ahctf1, AT hook-containing transcription factor 1 in Danio rerio

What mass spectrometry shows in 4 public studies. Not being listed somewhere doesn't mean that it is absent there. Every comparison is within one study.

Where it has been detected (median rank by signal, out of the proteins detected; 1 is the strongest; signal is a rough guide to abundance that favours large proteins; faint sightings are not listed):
embryo | rank 1800 of 7700 (1 study)
larval trunk | rank 3500 of 5700 (1 study)
larva | rank 3800 of 6000 (1 study)
PAC2 cells | rank 4200 of 6400 (1 study)